Proteome of Chlamydomonas reinhardtii cells during the first sampled cycle of free-running constant light (48–66 h) [1-296 of 1184]

The green alga Chlamydomonas reinhardtii was synchronized under alternating 12 h light and dark, then shifted to continuous light, where rhythms are driven only by the internal circadian clock. Cells were sampled every six hours from 48 to 66 hours of constant light, the first free-running cycle examined, and their total protein was measured by SWATH mass spectrometry. This page pools those samples to describe the cells' general protein makeup.

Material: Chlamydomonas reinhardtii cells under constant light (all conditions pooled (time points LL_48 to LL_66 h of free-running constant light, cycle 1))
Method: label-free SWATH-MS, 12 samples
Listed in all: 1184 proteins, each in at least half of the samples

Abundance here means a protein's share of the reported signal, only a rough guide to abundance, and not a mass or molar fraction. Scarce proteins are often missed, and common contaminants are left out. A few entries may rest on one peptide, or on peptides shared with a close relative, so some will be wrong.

| Rank | Gene | Protein name | Abundance (%) |
| --- | --- | --- | --- |
| 1 | PSBQ | Oxygen evolving enhancer protein 3 | 5.5 |
| 2 | rbcL | Ribulose bisphosphate carboxylase large chain | 3.4 |
| 3 | PSBO | Oxygen-evolving enhancer protein 1 of photosystem II | 2.4 |
| 4 | LhcII-1.3 | Chlorophyll a-b binding protein, chloroplastic | 2.3 |
| 5 | CHLRE_10g436550v5 | Uncharacterized protein | 2.2 |
| 6 | ca2 | Carbonic anhydrase | 2.2 |
| 7 | psbD | Photosystem II D2 protein | 2 |
| 8 | cabII-2 | Chlorophyll a-b binding protein, chloroplastic | 1.8 |
| 9 | CHLRE_09g392350v5 | Glycine-rich RNA-binding protein | 1.8 |
| 10 | LHCBM6 | Chlorophyll a-b binding protein, chloroplastic | 1.8 |
| 11 | atpB | ATP synthase subunit beta, chloroplastic | 1.8 |
| 12 | GAP3 | Glyceraldehyde-3-phosphate dehydrogenase | 1.7 |
| 13 | CHLRE_02g120150v5 | Ribulose bisphosphate carboxylase small subunit | 1.7 |
| 14 | lhcb5 | Chlorophyll a-b binding protein, chloroplastic | 1.6 |
| 15 | CHLRE_12g550850v5 | PsbP domain-containing protein | 1.6 |
| 16 | PsaD | Photosystem I reaction center subunit II, 20 kDa | 1.3 |
| 17 | psaC | Photosystem I iron-sulfur center | 1.3 |
| 18 | atpA | ATP synthase subunit alpha, chloroplastic | 1.2 |
| 19 | CHLRE_17g733350v5 | Uncharacterized protein | 1.2 |
| 20 | RPP2 | Acidic ribosomal protein P2 | 1.1 |
| 21 | petA | Cytochrome f | 1.1 |
| 22 | EEF1 | Elongation factor Tu, chloroplastic | 1 |
| 23 | PCY1 | Plastocyanin | 0.95 |
| 24 | FEA2 | Fe-assimilating protein 2 | 0.91 |
| 25 | RPL13 | 60S ribosomal protein L13 | 0.89 |
| 26 | psbC | Photosystem II CP43 reaction center protein | 0.88 |
| 27 | psaN | Photosystem I reaction center subunit N, chloroplastic | 0.87 |
| 28 | Lhcb3 | Chlorophyll a-b binding protein, chloroplastic | 0.83 |
| 29 | CHLRE_05g234550v5 | Fructose-bisphosphate aldolase | 0.67 |
| 30 | psbB | Photosystem II CP47 reaction center protein | 0.67 |
| 31 | HFO4 | Histone H4 | 0.66 |
| 32 | psaA | Photosystem I P700 chlorophyll a apoprotein A1 | 0.63 |
| 33 | RPS6 | 40S ribosomal protein S6 | 0.63 |
| 34 | RPL4 | Ribosomal protein L4 | 0.59 |
| 35 | PGK1 | Phosphoglycerate kinase | 0.58 |
| 36 | RB38 | 38 kDa RNA-binding protein | 0.55 |
| 37 | TUB1 | Tubulin beta chain | 0.52 |
| 38 | PSAF |  | 0.5 |
| 39 | RPS18 | Ribosomal protein S18 | 0.49 |
| 40 | HSP70B | Heat shock protein 70B | 0.48 |
| 41 | FNR1 | Ferredoxin--NADP reductase, chloroplastic | 0.47 |
| 42 | FAP162 | Flagellar associated protein | 0.46 |
| 43 | CAH1 | Carbonic anhydrase | 0.46 |
| 44 | RPL10a | Ribosomal protein | 0.46 |
| 45 | PSAH | Subunit H of photosystem I | 0.44 |
| 46 | thioredoxin | Peroxiredoxin | 0.43 |
| 47 | CYC | Mitochondrial cytochrome c | 0.43 |
| 48 | ANT1 | ADP/ATP translocase | 0.42 |
| 49 | RPL14 | Ribosomal protein L14 | 0.41 |
| 50 | psbA | Photosystem II protein D1 | 0.41 |
| 51 | LHCB4 | Chlorophyll a-b binding protein, chloroplastic | 0.41 |
| 52 | CHLRE_06g250200v5 | S-adenosylmethionine synthase | 0.41 |
| 53 | PDI | Protein disulfide-isomerase | 0.4 |
| 54 | CHLRE_12g537800v5 | 60S ribosomal protein L7 | 0.39 |
| 55 | METE | 5-methyltetrahydropteroyltriglutamate--homocysteine S-methyltransferase | 0.38 |
| 56 | ATPC | Chloroplast ATP synthase gamma chain | 0.38 |
| 57 | RPS8 | 40S ribosomal protein S8 | 0.38 |
| 58 | CHLRE_06g290950v5 | Ribosomal_S7 domain-containing protein | 0.37 |
| 59 | IPY1 | Inorganic diphosphatase | 0.36 |
| 60 | PSBR | Photosystem II protein PSBR, chloroplastic | 0.35 |
| 61 | CHLRE_13g568650v5 | 40S ribosomal protein S3a | 0.35 |
| 62 | RPS15a | Ribosomal protein S15a | 0.33 |
| 63 | RPS9 | Ribosomal protein S9, component of cytosolic 80S ribosome and 40S small subunit | 0.32 |
| 64 | RPL19 | Ribosomal protein L19 | 0.32 |
| 65 | CHLRE_12g483950v5 | Malate dehydrogenase | 0.31 |
| 66 | CHLRE_02g081050v5 | Flagellar associated protein | 0.31 |
| 67 | MDH2 | Malate dehydrogenase | 0.31 |
| 68 | ATP2 | ATP synthase subunit beta | 0.31 |
| 69 | RPL18a | 60S ribosomal protein L18a | 0.3 |
| 70 | FTT1 | 14-3-3 protein | 0.3 |
| 71 | PRX2 | Peroxiredoxin | 0.3 |
| 72 | RPP0 | 60S acidic ribosomal protein P0 | 0.3 |
| 73 | FSD1 | Superoxide dismutase | 0.29 |
| 74 | RPS13 | Ribosomal protein S13 | 0.29 |
| 75 | GBP1 | G-strand telomere binding protein 1 | 0.27 |
| 76 | PRK1 | Phosphoribulokinase | 0.27 |
| 77 | CHLRE_08g380250v5 | CP12 domain-containing protein | 0.27 |
| 78 | PGH1 | Phosphopyruvate hydratase | 0.26 |
| 79 | CHLRE_12g556050v5 | 50S ribosomal protein L9, chloroplastic | 0.26 |
| 80 | CHLRE_06g263250v5 | Uncharacterized protein | 0.26 |
| 81 | PRPL1 | Ribosomal protein | 0.25 |
| 82 | CHLRE_02g080600v5 | Uncharacterized protein | 0.25 |
| 83 | psaB | Photosystem I P700 chlorophyll a apoprotein A2 | 0.25 |
| 84 | CHLRE_16g675550v5 | Peptidylprolyl isomerase | 0.25 |
| 85 | ACP2 | Acyl carrier protein | 0.24 |
| 86 | RPL6 | Ribosomal protein L6 | 0.22 |
| 87 | SAH1 | Adenosylhomocysteinase | 0.22 |
| 88 | RPL10 | Ribosomal protein L10 | 0.22 |
| 89 | RPS16 | 30S ribosomal protein S9, chloroplastic | 0.22 |
| 90 | RPL3 | Ribosomal protein L3 | 0.22 |
| 91 | HTR41 | Histone H3 | 0.22 |
| 92 | CHLRE_02g102250v5 | 40S ribosomal protein S3 | 0.21 |
| 93 | RPS4 | 40S ribosomal protein S4 | 0.21 |
| 94 | erb14 | 14-3-3 protein | 0.21 |
| 95 | CYN38 | Peptidylprolyl isomerase | 0.21 |
| 96 | RPS11 | Ribosomal protein S11 | 0.21 |
| 97 | CHLRE_02g091100v5 | Ribosomal protein L15 | 0.2 |
| 98 | CHLRE_12g529651v5 | 60S ribosomal protein L7a | 0.2 |
| 99 | VIG1 | Vasa intronic gene | 0.2 |
| 100 | CHLRE_13g604650v5 | Peptidase M24 domain-containing protein | 0.19 |
| 101 | TUA1 | Tubulin alpha chain | 0.19 |
| 102 | CHLRE_02g093650v5 | Rieske ferredoxin | 0.19 |
| 103 | CHLRE_09g416350v5 | Nucleosome assembly protein | 0.19 |
| 104 | NADP-mdh | Malate dehydrogenase (NADP(+)) | 0.19 |
| 105 | RPS25 | 40S ribosomal protein S25 | 0.19 |
| 106 | CHLRE_12g528000v5 | CBS domain-containing protein | 0.19 |
| 107 | CHLRE_01g039250v5 | S5 DRBM domain-containing protein | 0.19 |
| 108 | RPL26 | Ribosomal protein L26 | 0.18 |
| 109 | RPL11 | Ribosomal protein L11 | 0.18 |
| 110 | RPS14 | Ribosomal protein S14 | 0.18 |
| 111 | CHLRE_06g278135v5 | Ribosomal protein L21 | 0.18 |
| 112 | CHLRE_06g294950v5 | Uncharacterized protein | 0.18 |
| 113 | RPL27 | 60S ribosomal protein L27 | 0.18 |
| 114 | CHLRE_08g358562v5 | 20 kDa chaperonin, chloroplastic | 0.17 |
| 115 | shmt | Serine hydroxymethyltransferase | 0.17 |
| 116 | CHLRE_16g660150v5 | Ribosomal_S10 domain-containing protein | 0.17 |
| 117 | ADK3 | Adenylate kinase | 0.17 |
| 118 | TEF14 | Thylakoid lumenal protein | 0.17 |
| 119 | RPL36 | 60S ribosomal protein L36 | 0.17 |
| 120 | ASA2 | Mitochondrial F1F0 ATP synthase associated 45.5 kDa protein | 0.17 |
| 121 | EFG2 | Elongation factor Tu, chloroplastic | 0.16 |
| 122 | CHLRE_12g532550v5 | 60S ribosomal protein L13a | 0.16 |
| 123 | ASA1 | Mitochondrial F1F0 ATP synthase associated 60.6 kDa protein | 0.16 |
| 124 | VIPP1 | Chloroplast vesicle-inducing protein in plastids 1 | 0.16 |
| 125 | PRPS17 | 30S ribosomal protein S17, chloroplastic | 0.16 |
| 126 | RPL24 | Ribosomal protein L24 | 0.15 |
| 127 | RPL35a | Ribosomal protein L35a | 0.15 |
| 128 | CHLRE_12g535851v5 | Ribosomal_L2_C domain-containing protein | 0.15 |
| 129 | CHLRE_02g081250v5 | Uncharacterized protein | 0.15 |
| 130 | CHLRE_06g298650v5 | RNA helicase | 0.15 |
| 131 | PRPL17 | Plastid ribosomal protein L17 | 0.15 |
| 132 | RACK1 | Receptor of activated protein kinase C 1 | 0.15 |
| 133 | LciC | Low-CO2 inducible protein | 0.15 |
| 134 | RPS27a | Ribosomal protein S27a | 0.15 |
| 135 | TEF2 | Rhodanese-like Ca-sensing receptor | 0.14 |
| 136 | CYN19-2 | Peptidyl-prolyl cis-trans isomerase | 0.14 |
| 137 | CHLRE_01g010400v5 | Uncharacterized protein | 0.14 |
| 138 | FBP1 | D-fructose-1,6-bisphosphate 1-phosphohydrolase | 0.14 |
| 139 | RPL5 | Ribosomal protein L5 | 0.14 |
| 140 | CHLRE_08g359350v5 | Biotin carboxylase | 0.14 |
| 141 | CPLD45 | Uncharacterized protein | 0.14 |
| 142 | CHLRE_02g119550v5 | Uncharacterized protein | 0.14 |
| 143 | RPL30 | Ribosomal protein L30 | 0.14 |
| 144 | CHLRE_11g467578v5 | Ribosomal_L28e domain-containing protein | 0.14 |
| 145 | RPL23 | Ribosomal protein L23 | 0.14 |
| 146 | CHLRE_07g321400v5 | Uncharacterized protein | 0.14 |
| 147 | CHLRE_07g325736v5 | PAP_fibrillin domain-containing protein | 0.13 |
| 148 | RPS29 | Ribosomal protein S29 | 0.13 |
| 149 | ASA4 | Mitochondrial F1F0 ATP synthase associated 31.2 kDa protein | 0.13 |
| 150 | LIP-36G2 | Envelope protein | 0.13 |
| 151 | CHLRE_03g185550v5 | Sedoheptulose-1,7-bisphosphatase, chloroplastic | 0.13 |
| 152 | RPL27a | Ribosomal protein L27a | 0.13 |
| 153 | ATPvE | Vacuolar ATP synthase subunit E | 0.13 |
| 154 | atpF | ATP synthase subunit b, chloroplastic | 0.13 |
| 155 | RPS7 | 40S ribosomal protein S7 | 0.13 |
| 156 | PETO | Cytochrome b6f complex subunit V | 0.13 |
| 157 | RPS19 | Ribosomal protein S19 | 0.13 |
| 158 | CHLRE_03g158900v5 | Dihydrolipoamide acetyltransferase component of pyruvate dehydrogenase complex | 0.13 |
| 159 | Rca | Rubisco activase | 0.12 |
| 160 | LhcI-5 | Chlorophyll a-b binding protein, chloroplastic | 0.12 |
| 161 | RPL22 | Ribosomal protein L22 | 0.12 |
| 162 | HSP70A | Heat shock protein 70A | 0.12 |
| 163 | SMT1 | Methyltransferase | 0.12 |
| 164 | PSAE | Photosystem I 8.1 kDa reaction center subunit IV | 0.12 |
| 165 | CHLRE_01g002500v5 | Uncharacterized protein | 0.12 |
| 166 | RPL9 | Ribosomal protein L9 | 0.12 |
| 167 | LhcI-1 | Chlorophyll a-b binding protein, chloroplastic | 0.12 |
| 168 | rpl2 | Large ribosomal subunit protein uL2c | 0.12 |
| 169 | PRPL13 | Plastid ribosomal protein L13 | 0.12 |
| 170 | LEU1S | Isopropylmalate dehydratase, small subunit | 0.11 |
| 171 | LhcI-3 | Chlorophyll a-b binding protein, chloroplastic | 0.11 |
| 172 | CHLRE_10g432800v5 | 40S ribosomal protein SA | 0.11 |
| 173 | RPS27-A | 40S ribosomal protein S27 | 0.11 |
| 174 | RPL18 | Ribosomal protein L18 | 0.11 |
| 175 | CHLRE_01g042750v5 | Aconitate hydratase, mitochondrial | 0.11 |
| 176 | h43 | Fe-assimilating protein 1 | 0.11 |
| 177 | CHLRE_04g231222v5 | SRCR domain-containing protein | 0.11 |
| 178 | LhcII-4 | Chlorophyll a-b binding protein, chloroplastic | 0.11 |
| 179 | CHLRE_01g050950v5 | Geranylgeranyl reductase | 0.11 |
| 180 | RPL23a | Ribosomal protein L23a | 0.11 |
| 181 | CHLRE_06g269050v5 | NAD(P)-bd_dom domain-containing protein | 0.11 |
| 182 | CPN60B2 | Chaperonin 60B2 | 0.1 |
| 183 | CHLRE_05g241950v5 | Voltage-dependent anion-selective channel protein | 0.1 |
| 184 | CHLRE_16g682300v5 | 40S ribosomal protein S26 | 0.1 |
| 185 | S1 | Plastid ribosomal protein S1 | 0.1 |
| 186 | TEF7 | Uncharacterized protein | 0.1 |
| 187 | tufA | Elongation factor Tu, chloroplastic | 0.1 |
| 188 | ICL1 | Isocitrate lyase | 0.1 |
| 189 | FTSH2 | Membrane AAA-metalloprotease | 0.1 |
| 190 | ASA3 | Mitochondrial F1F0 ATP synthase associated 36.3 kDa protein | 0.099 |
| 191 | RPS24 | 40S ribosomal protein S24 | 0.098 |
| 192 | ATPvB | Vacuolar proton pump subunit B | 0.098 |
| 193 | CHLRE_01g034400v5 | Glucosamine_iso domain-containing protein | 0.097 |
| 194 | UAP56 | Subunit of exon junction complex | 0.096 |
| 195 | CHLRE_01g005050v5 | Golgi apparatus protein 1 | 0.095 |
| 196 | PRPS16 | Plastid ribosomal protein S16 | 0.093 |
| 197 | CHLRE_01g044800v5 | Formate C-acetyltransferase | 0.092 |
| 198 | RPL12 | Ribosomal protein L12 | 0.091 |
| 199 | FTSH1 | Membrane AAA-metalloprotease | 0.091 |
| 200 | NOP1 | Nucleolar protein, component of C/D snoRNPs | 0.09 |
| 201 | PSRP-3 | Plastid-specific ribosomal protein 3 | 0.089 |
| 202 | CHLRE_02g113200v5 | Glutamine synthetase | 0.088 |
| 203 | CHLRE_09g407700v5 | Uncharacterized protein | 0.086 |
| 204 | PRPL18 | Plastid ribosomal protein L18 | 0.086 |
| 205 | QCR1 | Ubiquinol:cytochrome c oxidoreductase 50 kDa core 1 subunit | 0.085 |
| 206 | CGE1 | GrpE protein homolog | 0.085 |
| 207 | RAN1 | GTP-binding nuclear protein | 0.085 |
| 208 | CHLRE_02g097800v5 | ABC transporter, multidrug resistance associated protein | 0.084 |
| 209 | ATP3 | F1F0 ATP synthase gamma subunit | 0.084 |
| 210 | CHLRE_05g237450v5 | Ribosom_S30AE_C domain-containing protein | 0.083 |
| 211 | ATP4 | Mitochondrial F1F0 ATP synthase, delta subunit | 0.083 |
| 212 | GLN2 | Glutamine synthetase | 0.081 |
| 213 | CHLRE_12g498500v5 | PDZ domain-containing protein | 0.08 |
| 214 | MSD1 | Superoxide dismutase | 0.08 |
| 215 | PRPS5 | Plastid ribosomal protein S5 | 0.077 |
| 216 | PRPS15 | 30S ribosomal protein S15 | 0.077 |
| 217 | PRPL28 | Plastid ribosomal protein L28 | 0.076 |
| 218 | MPPA2 | Mitochondrial processing peptidase alpha subunit | 0.074 |
| 219 | FOX1 | Ferroxidase-like protein | 0.074 |
| 220 | EFTS | Elongation factor Ts, mitochondrial | 0.074 |
| 221 | ASA7 | Mitochondrial F1F0 ATP synthase associated 19.5 kDa protein | 0.073 |
| 222 | CHLRE_06g278255v5 | Uncharacterized protein | 0.072 |
| 223 | atpE | ATP synthase epsilon chain, chloroplastic | 0.072 |
| 224 | CAM1 | Calmodulin | 0.072 |
| 225 | RPS15 | Ribosomal protein S15 | 0.071 |
| 226 | CYN20-3 | Peptidyl-prolyl cis-trans isomerase | 0.071 |
| 227 | CRT2 | Calreticulin | 0.07 |
| 228 | PRPL3 | Plastid ribosomal protein L3 | 0.07 |
| 229 | CHLRE_14g612450v5 | Ribosomal_L18e/L15P domain-containing protein | 0.069 |
| 230 | CHLRE_02g099850v5 | Pyruvate dehydrogenase E1 component subunit alpha | 0.069 |
| 231 | LhcI-4 | Chlorophyll a-b binding protein, chloroplastic | 0.068 |
| 232 | EZY11 | UDP-arabinopyranose mutase | 0.067 |
| 233 | DPA1 | LL-diaminopimelate aminotransferase | 0.066 |
| 234 | ALAD | Delta-aminolevulinic acid dehydratase | 0.066 |
| 235 | CHLRE_05g247950v5 | Uncharacterized protein | 0.066 |
| 236 | CPLD48 | DUF1499 domain-containing protein | 0.065 |
| 237 | CHLRE_06g258800v5 | Pherophorin domain-containing protein | 0.065 |
| 238 | RPL17 | Ribosomal protein L17 | 0.065 |
| 239 | TRK1 | Transketolase | 0.064 |
| 240 | IDA5 | Actin | 0.063 |
| 241 | LHCA9 | Chlorophyll a-b binding protein, chloroplastic | 0.063 |
| 242 | CHLRE_01g031100v5 | PDZ domain-containing protein | 0.062 |
| 243 | HNR1 | Heterogeneous nuclear ribonucleoprotein | 0.061 |
| 244 | Lhca1 | Chlorophyll a-b binding protein, chloroplastic | 0.061 |
| 245 | ATP5 | Mitochondrial ATP synthase subunit 5, OSCP subunit | 0.06 |
| 246 | PSB28 | Photosystem II reaction center Psb28 protein | 0.06 |
| 247 | CHLI1 | Mg-protoporphyrin IX chelatase | 0.059 |
| 248 | CHLRE_09g388726v5 | Crossover junction endonuclease MUS81-like HHH domain-containing protein | 0.059 |
| 249 | MRPL29 | Mitochondrial ribosomal protein L29 | 0.059 |
| 250 | CHLRE_07g318450v5 | Protein transport protein Sec61 subunit beta | 0.058 |
| 251 | PDI2 | Protein disulfide-isomerase | 0.058 |
| 252 | PRPL24 | Plastid ribosomal protein L24 | 0.057 |
| 253 | cnapl | Chloroplast nucleosome assembly protein-like | 0.056 |
| 254 | CHLRE_11g481450v5 | ATP synthase subunit b', chloroplastic | 0.056 |
| 255 | cyc1 | Cytochrome c1 | 0.056 |
| 256 | CHLRE_09g402219v5 | Uncharacterized protein | 0.056 |
| 257 | TEF3 | Predicted protein | 0.056 |
| 258 | CHLRE_06g272050v5 | Phosphoglycerate mutase (2,3-diphosphoglycerate-independent) | 0.056 |
| 259 | RPI1 | Ribose-5-phosphate isomerase | 0.055 |
| 260 | CYN20-1 | Peptidyl-prolyl cis-trans isomerase | 0.055 |
| 261 | CHLRE_06g279400v5 | Carboxypeptidase | 0.055 |
| 262 | CHLRE_43g760497v5 | Clp R domain-containing protein | 0.054 |
| 263 | VFL2 | Centrin | 0.054 |
| 264 | CHLRE_12g485150v5 | Glyceraldehyde-3-phosphate dehydrogenase | 0.054 |
| 265 | ATPvG | V-type proton ATPase subunit G | 0.054 |
| 266 | UGD2 | UDP-glucose 6-dehydrogenase | 0.054 |
| 267 | ASSD1 | Aspartate-semialdehyde dehydrogenase | 0.053 |
| 268 | CHLRE_16g672650v5 | Mitochondrial substrate carrier protein | 0.053 |
| 269 | CHLRE_02g143307v5 | Clp ATPase C-terminal domain-containing protein | 0.053 |
| 270 | CHLRE_05g233900v5 | L-ascorbate peroxidase | 0.053 |
| 271 | RPL32 | Ribosomal protein L32 | 0.053 |
| 272 | rps12 | Small ribosomal subunit protein uS12c | 0.052 |
| 273 | CHLRE_06g293950v5 | Serine hydroxymethyltransferase | 0.052 |
| 274 | MGE1 | GrpE protein homolog | 0.051 |
| 275 | CHLRE_10g427700v5 | RNA helicase | 0.051 |
| 276 | PURA | Adenylosuccinate synthetase, chloroplastic | 0.051 |
| 277 | LHCSR1 | Light-harvesting complex stress-related protein 1, chloroplastic | 0.051 |
| 278 | CHLRE_06g300700v5 | NAD(P)-bd_dom domain-containing protein | 0.051 |
| 279 | PETC | Rieske iron-sulfur subunit of the cytochrome b6f complex, chloroplast | 0.05 |
| 280 | HSP90A | Heat shock protein 90A | 0.05 |
| 281 | CHLRE_07g344400v5 | Phosphoglycerate dehydrogenase | 0.05 |
| 282 | rps3 | Small ribosomal subunit protein uS3c | 0.049 |
| 283 | RPL34 | Ribosomal protein L34 | 0.049 |
| 284 | CHLRE_03g152150v5 | C2H2-type domain-containing protein | 0.049 |
| 285 | RPS30 | 40S ribosomal protein S30 | 0.049 |
| 286 | CYN19-3 | Peptidyl-prolyl cis-trans isomerase | 0.049 |
| 287 | CHLRE_10g447100v5 | Mitochondrial glycoprotein | 0.048 |
| 288 | HSP90B | Heat shock protein 90B | 0.048 |
| 289 | LHCA2 | Chlorophyll a-b binding protein, chloroplastic | 0.047 |
| 290 | AAI1 | Acetohydroxy-acid reductoisomerase | 0.047 |
| 291 | CHLRE_03g146187v5 | N-acetyl-gamma-glutamyl-phosphate reductase | 0.046 |
| 292 | CHLRE_15g643550v5 | SOR_SNZ domain-containing protein | 0.046 |
| 293 | CHLRE_01g061077v5 | Uncharacterized protein | 0.045 |
| 294 | CHLRE_01g048150v5 | TNase-like domain-containing protein | 0.044 |
| 295 | POR | NADPH-protochlorophyllide oxidoreductase | 0.044 |
| 296 | CHLRE_10g462250v5 | RRM domain-containing protein | 0.044 |

Oxygen-evolving enhancer proteins of photosystem II, Rubisco and several light-harvesting chlorophyll a/b binding proteins lead the list, which reflects the chloroplast's large share of cellular protein in this alga. Photosystem I subunits, cytochrome f, plastocyanin and ferredoxin-NADP reductase are also prominent, alongside ribosomal proteins and carbonic anhydrases involved in the algal carbon-concentrating mechanism. The 12 pooled samples come from three cultures, each sampled at four time points, so they are not 12 independent replicates.